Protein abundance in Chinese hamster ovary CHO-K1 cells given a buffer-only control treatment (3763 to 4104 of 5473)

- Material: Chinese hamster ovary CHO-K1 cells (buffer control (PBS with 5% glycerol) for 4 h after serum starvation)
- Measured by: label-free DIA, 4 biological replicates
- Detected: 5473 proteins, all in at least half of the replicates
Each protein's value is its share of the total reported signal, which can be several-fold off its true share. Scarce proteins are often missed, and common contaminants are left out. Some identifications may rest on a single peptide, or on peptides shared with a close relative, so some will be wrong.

3763. Thoc7 THO complex subunit 7 homolog isoform X2 [G3HIR7]; 19 ppm
3764. Rad51ap1 RAD51-associated protein 1 [G3GUK4]; 19 ppm
3765. Wdr37 WD repeat-containing protein 37 [G3GR89]; 19 ppm
3766. I79_017109 MORC family CW-type zinc finger protein 2A [G3I163]; 19 ppm
3767. I79_006304 Alpha-1,3/1,6-mannosyltransferase ALG2 [G3H7H3]; 19 ppm
3768. I79_025391 Mitotic checkpoint serine/threonine-protein kinase BUB1 beta [G3IN79]; 18 ppm
3769. I79_014780 Folylpolyglutamate synthase [G3HV07]; 18 ppm
3770. I79_023913 Synaptophysin-like protein 1 [G3IJ81]; 18 ppm
3771. I79_021387 non-specific serine/threonine protein kinase [G3ICI9]; 18 ppm
3772. Scpep1 Carboxypeptidase [G3H1D5]; 18 ppm
3773. I79_021583 Lysosome membrane protein 2 [G3ID21]; 18 ppm
3774. Wasf1 Wiskott-Aldrich syndrome protein family member [G3GXM4]; 18 ppm
3775. I79_013431 Testis-expressed sequence 10 protein [G3HRG4]; 18 ppm
3776. Plgrkt Plasminogen receptor (KT) [G3I7L1]; 18 ppm
3777. I79_023067 Nucleoporin NUP188-like [G3IGZ0]; 18 ppm
3778. I79_001985 Bcl-2-associated transcription factor 1 [G3GW69]; 18 ppm
3779. I79_006586 Cat eye syndrome critical region protein 5-like [G3H886]; 18 ppm
3780. I79_014633 F-box only protein 6 [G3HUM1]; 18 ppm
3781. I79_018108 Tubulin-specific chaperone E [G3I3U0]; 18 ppm
3782. I79_006575 Serine/threonine-protein kinase WNK1 [G3H877]; 18 ppm
3783. I79_014966 Large ribosomal subunit protein uL18 [G3HVH8]; 18 ppm
3784. I79_009931 60S ribosomal protein L36a [G3HH35]; 18 ppm
3785. I79_017382 CTP synthase 2 [G3I1W2]; 18 ppm
3786. I79_023025 N-acetylgalactosamine kinase [G3IGU8]; 18 ppm
3787. Ccnd1 Cyclin D1 [A5A422]; 18 ppm, detected in 3 of 4
3788. I79_009421 Translation initiation factor eIF2B subunit beta [G3HFQ7]; 18 ppm
3789. Mettl7a Methyltransferase like 7A [G3IFM4]; 18 ppm
3790. Pdpr Pyruvate dehydrogenase phosphatase regulatory subunit [G3I367]; 18 ppm
3791. I79_022576 ATP-dependent RNA helicase [G3IFQ3]; 18 ppm
3792. I79_002988 RING finger protein 220 [G3GYS2]; 18 ppm
3793. Vamp7 Vesicle-associated membrane protein 7 [G3HV80]; 18 ppm
3794. I79_004495 Peroxisomal membrane protein 11B [G3H2S4]; 18 ppm
3795. I79_017215 Disks large-like 3 [G3I1G0]; 18 ppm
3796. Med27 Mediator of RNA polymerase II transcription subunit 27 [G3I9P4]; 18 ppm
3797. Klhl9 Kelch-like protein 9 [G3I0H5]; 18 ppm
3798. Tmem256 Transmembrane protein 256 [G3GY87]; 18 ppm
3799. I79_004096 Metal transporter [G3H1R4]; 18 ppm
3800. I79_004680 REST corepressor 1 [G3H368]; 18 ppm
3801. Taf8 Transcription initiation factor TFIID subunit 8 [G3HR49]; 18 ppm
3802. I79_019240 Death domain-associated protein 6 [G3I6W2]; 18 ppm
3803. I79_002707 Ran guanine nucleotide release factor [G3GY51]; 18 ppm
3804. I79_013443 Selenoprotein H [G3HRH2]; 18 ppm
3805. I79_020398 long-chain-fatty-acid--CoA ligase [G3I9Y6]; 18 ppm
3806. Dvl1 Dishevelled segment polarity protein 1 [G3I423]; 18 ppm
3807. I79_011632 CAP-Gly domain-containing linker protein 2 [G3HLP2]; 18 ppm
3808. Adat1 tRNA-specific adenosine deaminase 1 [G3I4N4]; 18 ppm
3809. Pex3 Peroxisomal biogenesis factor 3 [G3H6X1]; 18 ppm
3810. I79_017593 Phosphofurin acidic cluster sorting protein 1 [G3I2F1]; 18 ppm
3811. I79_023151 Integral membrane protein 2 [G3IH68]; 18 ppm
3812. I79_016019 Transformation/transcription domain-associated protein [G3HY96]; 18 ppm
3813. Slc33a1 Acetyl-coenzyme A transporter 1 [G3H231]; 18 ppm
3814. I79_009027 Septin-5 [G3HEN9]; 18 ppm
3815. I79_019737 MACRO domain-containing protein 1 [G3I874]; 18 ppm
3816. Tmem30a Cell cycle control protein [G3HH32]; 18 ppm
3817. I79_018514 RILP-like protein 1 [G3I4X3]; 18 ppm
3818. Rbbp9 Putative hydrolase RBBP9 [G3GVW2]; 18 ppm
3819. METTL1 tRNA (guanine-N(7)-)-methyltransferase [G3HW60]; 18 ppm
3820. Sipa1l1 Signal-induced proliferation-associated 1-like protein 1 [G3HTN5]; 18 ppm
3821. I79_019564 Nucleolar MIF4G domain-containing protein 1 [G3I7R7]; 18 ppm
3822. Ei24 Etoposide-induced protein 2.4 homolog [G3I7J0]; 18 ppm
3823. I79_013989 Putative ATP-dependent RNA helicase DHX57 [G3HSY9]; 18 ppm
3824. I79_019262 Arf-GAP with GTPase, ANK repeat and PH domain-containing protein 1 [G3I6Y2]; 18 ppm
3825. I79_003174 Pericentriolar material 1 protein [G3GZB3]; 18 ppm
3826. I79_003752 Protein GOLM2 [G3H0T4]; 18 ppm
3827. Fignl1 Fidgetin-like protein 1 [G3HGG6]; 18 ppm
3828. I79_005452 Ganglioside GM2 activator [G3H577]; 18 ppm
3829. I79_005715 F-box/LRR-repeat protein 20 [G3H5X0]; 18 ppm
3830. I79_001633 deoxyribose-phosphate aldolase [G3GV99]; 18 ppm
3831. I79_009961 Uncharacterized protein C9orf82-like [G3HH64]; 18 ppm
3832. Tmem231 Transmembrane protein 231 [G3I4N6]; 18 ppm
3833. I79_018974 Leucine-rich repeat and calponin-likey domain-containing protein 4 [G3I662]; 18 ppm
3834. I79_017886 Cleavage and polyadenylation specificity factor subunit 4 [G3I385]; 18 ppm
3835. Anapc13 Anaphase-promoting complex subunit 13 [G3HD29]; 18 ppm
3836. Dck Deoxycytidine kinase [G3I4C0]; 18 ppm
3837. I79_022263 Testin-2 [G3IEV8]; 18 ppm
3838. Ddx28 RNA helicase [G3HKW3]; 18 ppm
3839. I79_004860 DNA helicase [G3H3N5]; 18 ppm
3840. I79_018323 AN1-type zinc finger protein 1 [G3I4E5]; 18 ppm
3841. I79_008482 Leukocyte surface antigen CD47 [G3HDA3]; 18 ppm
3842. I79_011224 Myc box-dependent-interacting protein 1 [G3HKJ6]; 18 ppm
3843. Polr3c DNA-directed RNA polymerase III subunit RPC3 [G3H2R8]; 18 ppm
3844. Kif20b Kinesin-like protein KIF20B [G3H3U9]; 18 ppm
3845. I79_011946 Semaphorin-3C [G3HMI3]; 18 ppm
3846. H671_4g12300 SH3 domain-binding glutamic acid-rich-like protein [G3IEL9]; 18 ppm
3847. I79_025117 Metastasis suppressor protein 1 [G3IMH8]; 18 ppm
3848. Hscb Co-chaperone protein HscB, mitochondrial [G3HCC2]; 18 ppm
3849. I79_003231 Ubiquitin-like modifier-activating enzyme 5 [G3GZH1]; 18 ppm
3850. I79_002590 Uncharacterized protein KIAA1797 [G3GXU6]; 18 ppm
3851. I79_000838 Intersectin-1 [G3GT64]; 18 ppm
3852. I79_024401 Poly(A) polymerase alpha [G3IKJ8]; 17 ppm
3853. Fdft1 Squalene synthase [G3H0L7]; 17 ppm
3854. I79_001203 F-box only protein 21 [G3GU54]; 17 ppm
3855. I79_025585 Pescadillo-like [G3INQ4]; 17 ppm
3856. Shprh E3 ubiquitin-protein ligase SHPRH [G3HXS7]; 17 ppm
3857. I79_008836 Mitochondrial pyruvate carrier [G3HE62]; 17 ppm
3858. cytb Cytochrome b [Q27PP3]; 17 ppm
3859. Chst14 Carbohydrate sulfotransferase [G3HYS9]; 17 ppm
3860. I79_007261 NADPH--cytochrome P450 reductase [G3HA21]; 17 ppm
3861. Hddc3 Guanosine-3',5'-bis(diphosphate) 3'-pyrophosphohydrolase MESH1 [G3IG19]; 17 ppm
3862. I79_012954 Oxysterol-binding protein [G3HQ60]; 17 ppm
3863. I79_005034 FAST kinase domain-containing protein 5 [G3H439]; 17 ppm
3864. Ipo13 Importin-13 [G3HFG0]; 17 ppm
3865. Tmub1 Transmembrane and ubiquitin-like domain-containing protein 1 [G3HB66]; 17 ppm
3866. I79_006793 Nuclear receptor coactivator 3 [G3H8T2]; 17 ppm
3867. I79_001722 Serine hydroxymethyltransferase [G3GVI3]; 17 ppm
3868. Trappc2l Trafficking protein particle complex subunit 2-like protein [G3GRS8]; 17 ppm
3869. I79_008318 PAT complex subunit CCDC47 [G3HCV1]; 17 ppm
3870. I79_011474 Cyclin-dependent kinase 14 [G3HL89]; 17 ppm
3871. I79_017587 Ras and Rab interactor 1 [G3I2I0]; 17 ppm
3872. I79_014177 PH-interacting protein [G3HTF2]; 17 ppm
3873. I79_010930 Girdin [G3HJT0]; 17 ppm
3874. I79_003148 Transmembrane protein 209 [G3GZ66]; 17 ppm
3875. H671_4g12118 Ras-related protein Rab-3 [G3H6A3]; 17 ppm
3876. I79_025322 Rho GTPase-activating protein 18 [G3IN12]; 17 ppm
3877. I79_002561 Transmembrane protein 214 [G3GXR9]; 17 ppm
3878. I79_019425 Apoptosis-associated speck-like protein containing a CARD [G3I7D8]; 17 ppm
3879. Cbr4 3-ketoacyl-[acyl-carrier-protein] reductase beta subunit [G3H3B9]; 17 ppm
3880. I79_003152 Centrosomal protein of 41 kDa [G3GZ70]; 17 ppm, detected in 3 of 4
3881. I79_018801 Dedicator of cytokinesis protein 1 [G3I5P7]; 17 ppm
3882. I79_023987 Anoctamin [G3IJF3]; 17 ppm
3883. I79_000761 non-specific serine/threonine protein kinase [G3GSY9]; 17 ppm
3884. I79_007503 acetate--CoA ligase [G3HAP6]; 17 ppm
3885. I79_001232 Paxillin [G3GU78]; 17 ppm
3886. I79_016166 Uncharacterized protein C1orf112-like [G3HYM5]; 17 ppm
3887. I79_022796 ribonuclease P [G3IGB3]; 17 ppm
3888. I79_003772 Gamma-tubulin complex component [G3H0V3]; 17 ppm
3889. Asf1b Anti-silencing function 1B histone chaperone [G3HD13]; 17 ppm
3890. I79_022726 PMS1 protein-like 1 [G3IG49]; 17 ppm
3891. LOC100774416 tRNA (guanine(10)-N(2))-methyltransferase homolog [G3I7Y9]; 17 ppm
3892. Mapk14 mitogen-activated protein kinase [G3HZU1]; 17 ppm
3893. Stx16 Syntaxin-16 [G3GWU0]; 17 ppm
3894. I79_009217 Protein strawberry notch-like 2 [G3HF62]; 17 ppm
3895. I79_001213 Sin3 histone deacetylase corepressor complex component SDS3 [G3GU62]; 17 ppm
3896. I79_024299 Frataxin, mitochondrial [G3IKA0]; 17 ppm
3897. Ciao3 Cytosolic Fe-S cluster assembly factor NARFL [G3HBU9]; 17 ppm
3898. I79_009779 RNA-binding protein 26 [G3HGP1]; 17 ppm
3899. I79_016532 Protein FAM65A [G3HZM5]; 17 ppm
3900. I79_021793 Interferon-induced transmembrane protein 3 [G3IDL0]; 17 ppm
3901. I79_004956 RNA-binding motif protein, X-linked 2 [G3H3W6]; 17 ppm
3902. I79_001236 Bile salt export pump [G3GU83]; 17 ppm
3903. LOC100766034 glutathione transferase [G3HY07]; 17 ppm
3904. I79_003249 Phosphoinositide 3-kinase regulatory subunit 4 [G3GZI7]; 17 ppm
3905. I79_019556 HBS1-like protein [G3I7Q9]; 17 ppm
3906. I79_019748 Steroid hormone receptor ERR1 [G3I885]; 17 ppm
3907. I79_018830 Histone-lysine N-methyltransferase [G3I5S4]; 17 ppm
3908. I79_017762 Protein SCO2-like, mitochondrial [G3I2W7]; 17 ppm
3909. I79_018899 methylated diphthine methylhydrolase [G3I5Y8]; 17 ppm
3910. I79_005353 Nesprin-2 [G3H4Y9]; 17 ppm
3911. Nck2 Cytoplasmic protein [G3H5P3]; 17 ppm
3912. I79_006257 Protein CIP2A [G3H7C7]; 17 ppm
3913. Kpna4 Importin subunit alpha [G3HHC3]; 17 ppm
3914. I79_003936 GRAM domain-containing protein 3 [G3H1B1]; 17 ppm
3915. Rnf31 RBR-type E3 ubiquitin transferase [G3HDE2]; 17 ppm
3916. I79_024137 Pre-mRNA-splicing factor 38B [G3IJU9]; 17 ppm
3917. I79_007920 18S rRNA aminocarboxypropyltransferase [G3HBW9]; 17 ppm
3918. Chek2 non-specific serine/threonine protein kinase [G3HCC1]; 17 ppm
3919. I79_008062 Biogenesis of lysosome-related organelles complex 1 subunit 7 [G3HC19]; 17 ppm
3920. Capn5 Calpain-5 [G3I7G1]; 17 ppm
3921. I79_001259 Golgi reassembly-stacking protein 2 [G3GUA5]; 17 ppm
3922. I79_008904 Glomulin [G3HEC3]; 17 ppm
3923. I79_013436 Syntaxin-17 [G3HRG9]; 17 ppm
3924. I79_024263 PDZ and LIM domain protein 5 [G3IK70]; 17 ppm
3925. I79_003895 G protein-coupled receptor kinase [G3H171]; 17 ppm
3926. I79_005404 non-specific serine/threonine protein kinase [G3H535]; 17 ppm
3927. I79_009150 Kinesin-like protein KIF20A [G3HEZ8]; 17 ppm
3928. I79_001099 Condensin-2 complex subunit D3 [G3GTW0]; 17 ppm
3929. I79_023104 CCR4-NOT transcription complex subunit 2 [G3IH26]; 17 ppm
3930. I79_002319 THUMP domain-containing protein 3 [G3GX84]; 17 ppm
3931. Abtb1 Ankyrin repeat and BTB domain containing 1 [G3H7V7]; 17 ppm
3932. I79_015381 Protein scribble-like [G3HWJ7]; 17 ppm
3933. I79_008227 Complement C3 [G3HCL6]; 17 ppm
3934. Arhgef7 Rho guanine nucleotide exchange factor [G3I1U6]; 17 ppm
3935. I79_011694 Junction plakoglobin [G3HLU9]; 17 ppm
3936. I79_012180 PHD finger protein 3 [G3HN48]; 17 ppm
3937. Bcl2l12 BCL2 like 12 [G3IHC8]; 17 ppm
3938. I79_012010 M-phase phosphoprotein 6 [G3HMP1]; 17 ppm
3939. I79_007401 L-fucose kinase [G3HAF2]; 17 ppm
3940. Tomm20 Mitochondrial import receptor subunit TOM20 homolog [G3GWY3]; 17 ppm
3941. LOC100758725 Cytochrome c oxidase assembly protein COX16 homolog, mitochondrial [G3H1N2]; 17 ppm
3942. Arhgef10 Rho guanine nucleotide exchange factor 10 [G3GZM6]; 17 ppm
3943. Tnfaip3 ubiquitinyl hydrolase 1 [G3GW61]; 17 ppm
3944. Maea E3 ubiquitin-protein transferase MAEA [G3HK85]; 17 ppm
3945. Atf7ip Activating transcription factor 7-interacting protein 1 [G3HLB0]; 17 ppm
3946. I79_009480 AT-rich interactive domain-containing protein 1B [G3HFW3]; 17 ppm
3947. I79_000646 Leishmanolysin-like peptidase [G3GSM9]; 17 ppm
3948. I79_002936 Leucine-rich repeat-containing protein 41 [G3GYN1]; 16 ppm
3949. I79_014545 Golgi-associated PDZ and coiled-coil motif-containing protein [G3HUD6]; 16 ppm
3950. I79_009401 Protein N-terminal asparagine amidohydrolase [G3HFN8]; 16 ppm
3951. I79_005649 Protein phosphatase 1 regulatory subunit 21 [G3H5R2]; 16 ppm
3952. I79_011096 Transforming acidic coiled-coil-containing protein 3 [G3HK78]; 16 ppm
3953. I79_003470 Mitotic checkpoint serine/threonine-protein kinase BUB1 [G3H022]; 16 ppm
3954. I79_022617 von Willebrand factor A domain-containing protein 5A [G3IFU4]; 16 ppm
3955. I79_023810 DENN domain-containing protein 4C [G3IIY2]; 16 ppm
3956. I79_010306 Translocation protein SEC62 [G3HI41]; 16 ppm
3957. I79_001723 Dehydrogenase/reductase SDR family member 7B [G3GVI4]; 16 ppm
3958. Rp1l1 Retinitis pigmentosa 1-like 1 protein [G3H0K8]; 16 ppm
3959. I79_000312 IQ motif and SEC7 domain-containing protein 1 [G3GS04]; 16 ppm
3960. I79_000916 Trophoblast glycoprotein [G3GTD7]; 16 ppm
3961. I79_012033 LanC-like protein 2 [G3HMR1]; 16 ppm
3962. I79_006826 Pericentrin [G3H8X7]; 16 ppm
3963. I79_006360 Deubiquitinase DESI2 [G3H7M5]; 16 ppm
3964. I79_004054 Exonuclease 3'-5' domain-containing protein 2 [G3H1P4]; 16 ppm
3965. I79_011950 Ribosome production factor 1 [G3HMI6]; 16 ppm
3966. I79_020867 DALR anticodon-binding domain-containing protein 3 [G3IB75]; 16 ppm
3967. I79_015552 Phosphatidylinositol 3-kinase catalytic subunit type 3 [G3HX36]; 16 ppm
3968. H6pd GDH/6PGL endoplasmic bifunctional protein [G3I7H3]; 16 ppm
3969. Vamp8 Vesicle-associated membrane protein 8 [G3HPZ0]; 16 ppm
3970. I79_011679 GPI transamidase component PIG-T [G3HLT6]; 16 ppm
3971. I79_021360 Proton myo-inositol cotransporter [G3ICG3]; 16 ppm
3972. Smug1 Single-strand selective monofunctional uracil DNA glycosylase [G3IGK5]; 16 ppm
3973. I79_001736 Phosphoribosyl pyrophosphate synthase-associated protein 2 [G3GVJ7]; 16 ppm
3974. Tap1 ABC-type antigen peptide transporter [G3HQS9]; 16 ppm
3975. I79_002298 Tetratricopeptide repeat protein 13 [G3GX12]; 16 ppm
3976. I79_001273 Protein-serine/threonine kinase [G3GUB9]; 16 ppm
3977. I79_025002 Ubiquitin-associated and SH3 domain-containing protein B [G3IM70]; 16 ppm
3978. Naa40 N-alpha-acetyltransferase 40 [G3I871]; 16 ppm
3979. Ect2 Ect2 oncogene [G3H6H0]; 16 ppm
3980. Ints5 Integrator complex subunit 5 [G3I063]; 16 ppm
3981. I79_004959 Zinc finger protein 280C [G3H3W8]; 16 ppm
3982. Pdrg1 p53 and DNA damage-regulated protein 1 [G3HEA1]; 16 ppm
3983. Sgsh N-sulfoglucosamine sulfohydrolase (sulfamidase) [G3HTF0]; 16 ppm
3984. I79_009622 Ubiquilin-4 [G3HGA1]; 16 ppm
3985. I79_013066 Dysferlin [G3HQG6]; 16 ppm
3986. I79_000610 Arf-GAP with coiled-coil, ANK repeat and PH domain-containing protein [G3GSJ5]; 16 ppm
3987. I79_016686 Nuclear factor of activated T-cells 5 [G3I014]; 16 ppm
3988. CTU2 Cytoplasmic tRNA 2-thiolation protein 2 [G3GRT3]; 16 ppm
3989. I79_003073 Chromodomain Y-like protein [G3GZ22]; 16 ppm
3990. Ggcx Vitamin K-dependent gamma-carboxylase [G3HPZ1]; 16 ppm
3991. I79_015877 Nuclear factor NF-kappa-B p100 subunit [G3HXW2]; 16 ppm
3992. I79_002371 5-azacytidine-induced protein 1 [G3GX57]; 16 ppm
3993. Lgals8 Galectin [G3HWD9]; 16 ppm
3994. I79_024277 N(6)-adenosine-methyltransferase non-catalytic subunit METTL14 [G3IK82]; 16 ppm
3995. LOC100752071 40S ribosomal protein S29 [G3IBI6]; 16 ppm
3996. Pclaf PCNA-associated factor [G3IFS3]; 16 ppm
3997. Ttc33 Tetratricopeptide repeat domain 33 [G3HHG9]; 16 ppm
3998. I79_025417 Transcription termination factor 1 [G3INA5]; 16 ppm
3999. I79_013177 Retinoic acid receptor RXR-beta [G3HQS1]; 16 ppm
4000. I79_018973 Leucine-rich repeat and calponin-likey domain-containing protein 4 [G3I661]; 16 ppm
4001. Tox4 TOX high mobility group box family member 4 [G3HWS2]; 16 ppm
4002. I79_016355 Kinetochore-associated protein NSL1-like [G3HZ60]; 16 ppm
4003. I79_001096 Isobutyryl-CoA dehydrogenase, mitochondrial [G3GTV7]; 16 ppm
4004. Crbn Protein cereblon [G3H338]; 16 ppm
4005. I79_011710 Potassium voltage-gated channel subfamily H member 4 [G3HLW6]; 16 ppm
4006. Mlst8 Target of rapamycin complex subunit LST8 [G3HBR5]; 16 ppm
4007. Brca1 Breast cancer type 1 susceptibility protein homolog [G3HM05]; 16 ppm
4008. Chrac1 Chromatin accessibility complex 1 [G3I7E4]; 16 ppm
4009. I79_026160 WASH complex subunit 5 [G3IQ66]; 16 ppm
4010. I79_001138 Protein NipSnap-like 3A [G3GTZ4]; 16 ppm
4011. I79_012522 FAM75-like protein C9orf79 [G3HP19]; 16 ppm
4012. Odr4 Protein odr-4 homolog [G3GWV8]; 16 ppm
4013. Polb DNA polymerase [G3HHH7]; 16 ppm
4014. I79_006076 Integrator complex subunit 10 [G3H6V6]; 16 ppm
4015. Kansl3 KAT8 regulatory NSL complex subunit 3 isoform X2 [G3H1R9]; 16 ppm
4016. Slc4a2 Anion exchange protein [G3HB68]; 16 ppm
4017. I79_008996 Opioid growth factor receptor [G3HEK9]; 16 ppm
4018. I79_012118 Breakpoint cluster region protein [G3HMY8]; 16 ppm
4019. I79_000341 Membrane-associated guanylate kinase, WW and PDZ domain-containing protein 1 [G3GS33]; 16 ppm
4020. I79_017327 Phosphatidylinositol-4,5-bisphosphate 4-phosphatase [G3I1R1]; 16 ppm
4021. I79_017859 A-kinase anchor protein 13 [G3I358]; 16 ppm
4022. I79_009888 RNA helicase [G3HGZ3]; 16 ppm
4023. I79_005398 UPF0195 protein FAM96A [G3H529]; 16 ppm
4024. Flywch1 FLYWCH-type zinc finger-containing protein 1 [G3IFB3]; 16 ppm
4025. H671_2g6335 COUP transcription factor 1 [G3IA21]; 16 ppm
4026. I79_011143 non-specific serine/threonine protein kinase [G3HKC1]; 16 ppm
4027. I79_019168 glyceraldehyde-3-phosphate dehydrogenase (phosphorylating) [G3I6P1]; 16 ppm
4028. I79_015713 Protein UXT [G3HXJ0]; 16 ppm
4029. Chac2 Gamma-glutamylcyclotransferase [G3HFL4]; 16 ppm
4030. I79_009837 Rapamycin-insensitive companion of mTOR [G3HGU6]; 16 ppm
4031. Wdr89 WD repeat-containing protein 89 [G3H4Y6]; 16 ppm
4032. Mmab Cob(I)yrinic acid a,c-diamide adenosyltransferase, mitochondrial [G3HI80]; 16 ppm
4033. Mrpl2 Large ribosomal subunit protein uL2 [G3HR77]; 16 ppm
4034. I79_003918 Clathrin light chain [G3H194]; 16 ppm
4035. Nop10 Nucleolar protein 10 [G3HIG6]; 16 ppm
4036. Tprkb EKC/KEOPS complex subunit TPRKB isoform X1 [G3I493]; 16 ppm
4037. I79_023785 FERM domain-containing protein 8 [G3IIV7]; 16 ppm
4038. I79_020158 L-2-hydroxyglutarate dehydrogenase, mitochondrial [G3I9C1]; 16 ppm
4039. Gtf2e2 Transcription initiation factor IIE subunit beta [G3H610]; 16 ppm
4040. I79_004266 Homeobox protein cut-like [G3H295]; 15 ppm
4041. I79_005263 TBC1 domain family member 15 [G3H4Q6]; 15 ppm
4042. I79_006202 STING ER exit protein [G3H775]; 15 ppm
4043. Topbp1 DNA topoisomerase 2-binding protein 1 isoform X2 [G3GZG7]; 15 ppm
4044. I79_024236 Sperm-associated antigen 5 [G3IK43]; 15 ppm
4045. Cars2 cysteine--tRNA ligase [G3I1T9]; 15 ppm
4046. Ndufaf2 Mimitin, mitochondrial [G3GV17]; 15 ppm
4047. Jmjd7 Bifunctional peptidase and (3S)-lysyl hydroxylase JMJD7 [G3H0Z2]; 15 ppm
4048. I79_014592 Pre-mRNA cleavage complex 2 protein Pcf11 [G3HUI1]; 15 ppm
4049. Nadsyn1 Glutamine-dependent NAD(+) synthetase [G3HQ62]; 15 ppm
4050. Gale UDP-glucose 4-epimerase [G3HMV4]; 15 ppm
4051. Tead1 Transcriptional enhancer factor TEF-1 [G3HUV1]; 15 ppm
4052. Eef1akmt2 EEF1A lysine methyltransferase 2 [G3HVD6]; 15 ppm
4053. I79_021219 26S proteasome non-ATPase regulatory subunit 10 [G3IC31]; 15 ppm
4054. I79_005758 DNA 3'-5' helicase [G3H625]; 15 ppm
4055. I79_014649 Glutaredoxin-2, mitochondrial [G3HUN6]; 15 ppm
4056. Nanp N-acetylneuraminic acid phosphatase [G3H6Y8]; 15 ppm
4057. Brd3 Bromodomain containing 3 [G3ID92]; 15 ppm
4058. I79_002773 CTD nuclear envelope phosphatase 1 [G3GYA0]; 15 ppm
4059. I79_023731 Replication factor C subunit 1 [G3IIQ7]; 15 ppm
4060. Nmi N-myc (and STAT) interactor [G3IL73]; 15 ppm
4061. CHO-CR Carbonyl reductase (NADPH) [Q9JJN7]; 15 ppm
4062. Mecr Enoyl-[acyl-carrier-protein] reductase, mitochondrial [G3H1X7]; 15 ppm
4063. I79_011072 PCI domain-containing protein 2 [G3HK55]; 15 ppm
4064. I79_021201 Exocyst complex component 5 [G3IC14]; 15 ppm
4065. I79_010050 UPF0600 protein C5orf51-like [G3HHE9]; 15 ppm
4066. I79_001737 Phosphoribosyl pyrophosphate synthase-associated protein 2 [G3GVJ8]; 15 ppm
4067. I79_006684 18 kDa Sin3-associated polypeptide [G3H8I3]; 15 ppm
4068. I79_003535 Coiled-coil domain-containing protein 52 [G3H098]; 15 ppm
4069. I79_003675 Myotubularin-related protein 9 [G3H0L3]; 15 ppm
4070. Prrx1 Paired mesoderm homeobox protein 1 [G3HPM3]; 15 ppm
4071. I79_006761 Protein fem-1-like B [G3H8Q2]; 15 ppm
4072. I79_012707 Alpha-amylase [G3HPJ3]; 15 ppm
4073. I79_023744 Gastric intrinsic factor [G3IIS0]; 15 ppm
4074. I79_013493 Serine/threonine-protein phosphatase 6 regulatory ankyrin repeat subunit C [G3HRP7]; 15 ppm
4075. I79_008864 DNA (Cytosine-5)-methyltransferase 3B [G3HE85]; 15 ppm
4076. I79_005103 Pyroglutamyl-peptidase I [G3H4A3]; 15 ppm
4077. I79_013745 RING-type E3 ubiquitin transferase [G3HSB5]; 15 ppm
4078. I79_022532 Structural maintenance of chromosomes protein 5 [G3IFK9]; 15 ppm
4079. I79_017384 ATP-dependent RNA helicase [G3I1W4]; 15 ppm
4080. I79_016331 Vesicle-associated membrane protein-associated protein A [G3HZ36]; 15 ppm
4081. Ggps1 Geranylgeranyl diphosphate synthase 1 [G3I3T8]; 15 ppm
4082. I79_012240 TBC1 domain family member 4 [G3HNA3]; 15 ppm
4083. I79_013671 Pre-mRNA-splicing factor RBM22 [G3HS45]; 15 ppm
4084. I79_024108 UPF0420 protein C16orf58-like [G3IJS1]; 15 ppm
4085. I79_006735 Zinc finger CCCH domain-containing protein 13 [G3H8N0]; 15 ppm
4086. I79_010579 protein-tyrosine-phosphatase [G3HIV1]; 15 ppm
4087. I79_000839 ATP synthase peripheral stalk subunit OSCP [G3GT65]; 15 ppm
4088. I79_002551 Otoferlin [G3GXQ9]; 15 ppm
4089. I79_010277 Protein virilizer-like [G3HI13]; 15 ppm
4090. I79_010856 Pentatricopeptide repeat-containing protein 3, mitochondrial [G3HJK7]; 15 ppm
4091. Nmnat3 Nicotinamide-nucleotide adenylyltransferase [G3GSW5]; 15 ppm
4092. I79_004652 Sulfatase-modifying factor 1 [G3H343]; 15 ppm
4093. Rnf13 RING-type E3 ubiquitin transferase [G3IA73]; 15 ppm
4094. I79_022539 CWF19-like protein 2 [G3IFL6]; 15 ppm
4095. Mrps33 Small ribosomal subunit protein mS33 [G3HGK4]; 15 ppm
4096. Pter N-acetyltaurine hydrolase [G3HN62]; 15 ppm
4097. I79_012199 Ras-related GTP-binding protein [G3HN66]; 15 ppm
4098. I79_002444 Forkhead box protein K2 [G3GXF4]; 15 ppm
4099. I79_012726 Translocating chain-associated membrane protein 1 [G3HPL1]; 15 ppm
4100. I79_013628 Uncharacterized protein C6orf106 [G3HS03]; 15 ppm
4101. I79_011847 Protein URG4 [G3HM96]; 15 ppm
4102. Aagab Alpha- and gamma-adaptin binding protein [G3H8P1]; 15 ppm
4103. I79_000857 procollagen-proline 3-dioxygenase [G3GT82]; 15 ppm
4104. I79_020736 Putative cation-transporting ATPase 13A3 [G3IAV4]; 15 ppm